Cdkl5 Cyclin-dependent kinase-like 5 in Mus musculus

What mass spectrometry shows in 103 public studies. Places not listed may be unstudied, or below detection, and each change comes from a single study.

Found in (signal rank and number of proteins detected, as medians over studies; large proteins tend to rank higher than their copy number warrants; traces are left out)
- thalamus; no. 1600 of 8800 (1 study)
- prefrontal cortex; no. 1400 of 5600 (4 studies, 1000 to 2200)
- cerebral cortex; no. 1500 of 6300 (11 studies, middle half 1000 to 2800)
- cortical neurons; no. 1700 of 6900 (3 studies, 1600 to 4400)
- frontal cortex; no. 1600 of 5400 (2 studies, 1300 to 2000)
- olfactory bulb; no. 1900 of 5200 (2 studies, 1700 to 2100)
- brain; no. 2100 of 6000 (29 studies, middle half 1700 to 3100)
- MIN6 cells; no. 2800 of 8300 (1 study)
- forebrain excitatory neurons; no. 2200 of 4700 (1 study)
- striatum; no. 2400 of 5700 (7 studies, 780 to 3400)
- hippocampus; no. 2400 of 4900 (26 studies, middle half 2000 to 2800)
- cortex; no. 2300 of 4200 (1 study)
- glomeruli; no. 3600 of 9700 (1 study)
- dentate gyrus; no. 2500 of 4700 (1 study)
- liver; no. 3700 of 8900 (3 studies, 3700 to 5900)
- forearm bone; no. 3200 of 6400 (1 study)
- kidney; no. 3600 of 8200 (2 studies, 3500 to 3600)
- primary neurons; no. 3800 of 9200 (1 study)
- hypothalamus; no. 3400 of 6600 (2 studies, 2300 to 4500)
- cultured hippocampal neurons; no. 2800 of 4400 (1 study)
- lung; no. 3900 of 7900 (3 studies, 3700 to 4600)
- cerebellum; no. 3700 of 6800 (2 studies, 2500 to 4900)
- hippocampal neurons; no. 4100 of 7300 (2 studies, 3700 to 4500)
- ML-1 cells; no. 4500 of 7100 (1 study)
- pancreatic cancer cells; no. 4900 of 7100 (1 study)
- kidney glomerulus; no. 5500 of 8800 (1 study)

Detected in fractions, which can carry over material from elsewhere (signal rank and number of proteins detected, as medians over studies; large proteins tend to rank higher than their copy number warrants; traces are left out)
- cerebral cortex, synaptoneurosomes; no. 810 of 8600 (1 study)

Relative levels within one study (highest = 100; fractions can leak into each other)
- brain 100, kidney 29, liver 24
- brain 100, kidney 30, liver 29
- brain 100, lung 43
- frontal cortex 100, hippocampus 75, olfactory bulb 62, striatum 62, down to cerebellum 32

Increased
- Lamp2a knockout vs wild type [cortex and hippocampus of mouse brain]: quantified only in L2A knockout (n=3)
- 4 weeks vs 1 week of age [brain of C57BL/6J mice]: 1.7-fold (n=9)
- glutamatergic neuron-specific Fbxo7 knockout vs wild type [synaptic membrane fraction from striatum of mice]: 1.6-fold (n=3)

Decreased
- NMDA-induced chemical LTD vs untreated [primary cortical neurons cultured from E16.5 C57BL/6 mouse embryos]: 1.4-fold (n=4)
- bleomycin-induced fibrosis at day 28 vs healthy day 0 [lung tissue of mice]: 2.2-fold (n=4)

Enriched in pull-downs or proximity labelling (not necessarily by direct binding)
- PKA phospho-substrate antibody pull-down vs IgG control [anti-PKA phospho-substrate (RRXS/T) pull-downs from wild-type mouse brain]: quantified only in PKA substrate IP (n=4)
- PSD95 turboID vs cytosolic turboID [streptavidin pull-downs of biotinylated proteins from mouse cortical neurons]: 11-fold (n=2)
- PSD95 turboID vs no turboID [streptavidin pull-downs of biotinylated proteins from mouse cortical neurons]: 22-fold (n=2)
- PSD95 BioID pull-down vs luciferase BioID control [BioID streptavidin pull-downs from cultured mouse cortical neurons]: 2.1-fold (n=3)
- PSD95 intrabody-TurboID vs control TurboID, wild-type mice, 1 month [biotinylated proteins captured from hippocampal CA1 pyramidal neurons of mice]: 9.3-fold (n=4)
- PSD95 intrabody-TurboID vs control TurboID, AppNL-G-F mice, 1 month [biotinylated proteins captured from hippocampal CA1 pyramidal neurons of mice]: 8.5-fold (n=4)
- PSD95 intrabody-TurboID vs control TurboID, wild-type mice, 6 months [biotinylated proteins captured from hippocampal CA1 pyramidal neurons of mice]: 10-fold (n=4)
- PSD95 intrabody-TurboID vs control TurboID, AppNL-G-F mice, 6 months [biotinylated proteins captured from hippocampal CA1 pyramidal neurons of mice]: 9.2-fold (n=4); this study has 4 more such comparisons
- PSD-targeted TurboID vs cytoplasmic TurboID [streptavidin pull-downs from somatosensory cortex of Tlx3-Cre mice (layer 5 IT neurons)]: 15-fold (n=3)
- PSD-targeted TurboID vs cytoplasmic TurboID [streptavidin pull-downs from somatosensory cortex of Sim1-Cre mice (layer 5 PT neurons)]: 8.3-fold (n=3)

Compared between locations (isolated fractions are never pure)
- cerebellum vs hippocampus, males [Mus musculus synaptic membranes]: 4.3-fold lower (n=4)
- cerebellum vs frontal cortex [Mus musculus]: 3.2-fold lower (n=8)
- kidney vs brain [Mus musculus]: 3.5-fold lower (n=2)
- kidney vs brain [Mus musculus]: 3.4-fold lower (n=2)
- liver vs brain [Mus musculus]: 4.1-fold lower (n=2)
- liver vs brain [Mus musculus]: 3.5-fold lower (n=2)

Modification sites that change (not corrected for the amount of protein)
- S306 phosphorylation (Q3UTQ8): high KCl (56 mM, 5 min) vs low KCl (5.6 mM, 5 min) [cultured hippocampal neurons from mouse embryos (DIV21)]: 2.8-fold lower (n=4)
- S343 phosphorylation (Q3UTQ8): P301S (PS19) tauopathy model vs wild type [brain (anterior left hemisphere) of mice]: 1.6-fold higher (n=4)
- S377 phosphorylation (Q3UTQ8): high KCl (56 mM, 5 min) vs low KCl (5.6 mM, 5 min) [cultured hippocampal neurons from mouse embryos (DIV21)]: 1.9-fold lower (n=4)
- S407 phosphorylation (Q3UTQ8): HBSS starvation (1 h) vs fed DMEM, in ULK1-re-expressing cells [ULK1/ULK2 double knockout mouse embryonic fibroblasts]: 2.7-fold lower (n=5)
- S407 phosphorylation (O76039): 4OHT induction of cRAF-ErT2 (2 h) vs non-induced, both with DMSO [Erk1-knockout, Erk2-null mouse embryonic stem cells expressing analogue-sensitive Erk2 Q103A and inducible cRAF-ErT2]: 2.3-fold higher (n=3)
- S407 phosphorylation (Q3UTQ8): high KCl (56 mM, 5 min) vs low KCl (5.6 mM, 5 min) [cultured hippocampal neurons from mouse embryos (DIV21)]: 1.9-fold lower (n=4)
- S446 phosphorylation (Q3UTQ8): high KCl (56 mM, 5 min) vs low KCl (5.6 mM, 5 min) [cultured hippocampal neurons from mouse embryos (DIV21)]: 1.9-fold lower (n=4)
- S446 phosphorylation (Q3UTQ8): Fgfr2 lacking exon 18 overexpression vs GFP [mouse NMuMG mammary epithelial cells stably expressing the indicated construct]: 1.9-fold lower (n=4)
- S446 phosphorylation (Q3UTQ8): Fgfr2 lacking exon 18 vs full-length Fgfr2 [mouse NMuMG mammary epithelial cells stably expressing the indicated construct]: 1.6-fold lower (n=4)
- S497 phosphorylation (Q3UTQ8): high KCl (56 mM, 5 min) vs low KCl (5.6 mM, 5 min) [cultured hippocampal neurons from mouse embryos (DIV21)]: 2-fold lower (n=4)
- S529 phosphorylation (Q3UTQ8): high KCl (56 mM, 5 min) vs low KCl (5.6 mM, 5 min) [cultured hippocampal neurons from mouse embryos (DIV21)]: 1.6-fold lower (n=4)
- S543 phosphorylation (Q3UTQ8): TrkC D240A;D242A knock-in vs wild type [cortex of 4-6 week-old mice]: 1.3-fold higher (n=4)
- S543 phosphorylation (Q3UTQ8): high KCl (56 mM, 5 min) vs low KCl (5.6 mM, 5 min) [cultured hippocampal neurons from mouse embryos (DIV21)]: 3.1-fold lower (n=4)
- S543 phosphorylation (Q3UTQ8): TrkC D240A;D242A knock-in vs wild type [hippocampus of 4-week-old mice]: 1.6-fold higher (n=4)
- S641 phosphorylation (Q3UTQ8): high KCl (56 mM, 5 min) vs low KCl (5.6 mM, 5 min) [cultured hippocampal neurons from mouse embryos (DIV21)]: 1.6-fold lower (n=4)
- S681 phosphorylation (Q3UTQ8): high KCl (56 mM, 5 min) vs low KCl (5.6 mM, 5 min) [cultured hippocampal neurons from mouse embryos (DIV21)]: 1.8-fold lower (n=4)
- S714 phosphorylation (Q3UTQ8): high KCl (56 mM, 5 min) vs low KCl (5.6 mM, 5 min) [cultured hippocampal neurons from mouse embryos (DIV21)]: 1.9-fold lower (n=4)
- S720 phosphorylation (Q3UTQ8): high KCl (56 mM, 5 min) vs low KCl (5.6 mM, 5 min) [cultured hippocampal neurons from mouse embryos (DIV21)]: 1.5-fold lower (n=4)
- S720 phosphorylation (Q3UTQ8): Fgfr2 lacking exon 18 overexpression vs GFP [mouse NMuMG mammary epithelial cells stably expressing the indicated construct]: 1.5-fold lower (n=4)
- S726 phosphorylation (Q3UTQ8): high KCl (56 mM, 5 min) vs low KCl (5.6 mM, 5 min) [cultured hippocampal neurons from mouse embryos (DIV21)]: 1.6-fold lower (n=4)
- T375 phosphorylation (Q3UTQ8): high KCl (56 mM, 5 min) vs low KCl (5.6 mM, 5 min) [cultured hippocampal neurons from mouse embryos (DIV21)]: 3-fold lower (n=4)
- T554 phosphorylation (Q3UTQ8): high KCl (56 mM, 5 min) vs low KCl (5.6 mM, 5 min) [cultured hippocampal neurons from mouse embryos (DIV21)]: 1.8-fold lower (n=4)
- Y171 phosphorylation (Q3UTQ8): high KCl (56 mM, 5 min) vs low KCl (5.6 mM, 5 min) [cultured hippocampal neurons from mouse embryos (DIV21)]: 1.8-fold lower (n=4)
- Y171 phosphotyrosine (Q3UTQ8): Fgfr2 lacking exon 18 vs full-length Fgfr2 [mouse NMuMG mammary epithelial cells stably expressing the indicated construct]: 4-fold lower (n=3)
- Y316 phosphotyrosine (Q3UTQ8): Fgfr2 lacking exon 18 vs full-length Fgfr2 [mouse NMuMG mammary epithelial cells stably expressing the indicated construct]: 2-fold lower (n=3)